## DUF4230 domain-containing protein (ZMO1872) in Zymomonas mobilis

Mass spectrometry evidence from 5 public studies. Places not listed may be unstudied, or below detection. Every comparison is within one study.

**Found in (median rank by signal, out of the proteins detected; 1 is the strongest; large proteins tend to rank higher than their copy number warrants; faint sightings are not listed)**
• cultured cells [#1100 of 1700 (1 study)]

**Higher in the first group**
• Zymomonas mobilis ZM4 cultures in minimal glucose medium; oxygen exposure for 30 min vs anaerobic time zero: 1.9-fold (n=3)
• Zymomonas mobilis ZM4 cultures in minimal glucose medium; oxygen exposure for 60 min vs anaerobic time zero: 2.1-fold (n=3)
• Zymomonas mobilis ZM4 cultures in minimal glucose medium; oxygen exposure for 120 min vs anaerobic time zero: 2.2-fold (n=3)
• cell pellets of Zymomonas mobilis ZM4 expressing Caulobacter crescentus glycosyl hydrolase GH3; cellobiose-adapted growth vs glucose growth: 3.8-fold (n=3)
• cell pellets of Zymomonas mobilis ZM4 expressing Caulobacter crescentus glycosyl hydrolase GH3; sucrose-adapted growth vs glucose growth: 2.1-fold (n=3)
• extracellular fraction (culture supernatant) of Zymomonas mobilis ZM4 expressing Caulobacter crescentus glycosyl hydrolase GH3; cellobiose-adapted growth vs glucose growth: 1.7-fold (n=3)
• Zymomonas mobilis ZM4 cells grown in rich medium with glucose; aerobic vs anaerobic growth, rich medium, growth phase: 3.6-fold (n=3)
• Zymomonas mobilis ZM4 cells grown in rich medium with glucose; aerobic vs anaerobic growth, rich medium, stationary phase: 5.6-fold (n=3)
• anaerobic minimal-medium cultures of Zymomonas mobilis ZM4 grown on glucose; 6 h vs first sample during ammonium-limited shift to N2 fixation: 1.6-fold (n=3)
• Zymomonas mobilis ZM4 cultures grown anaerobically; 0.1 M isobutanol vs untreated minimal medium: 1.7-fold (n=4)
• Zymomonas mobilis ZM4 cultures grown anaerobically; 0.15 M isobutanol vs untreated minimal medium: 2.5-fold (n=4)

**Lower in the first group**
• Zymomonas mobilis ZM4 cultures grown anaerobically; 50% hydrolysate vs minimal medium: 1.9-fold (n=3)
• Zymomonas mobilis ZM4 cultures grown anaerobically; 100% hydrolysate vs minimal medium: 2.1-fold (n=3)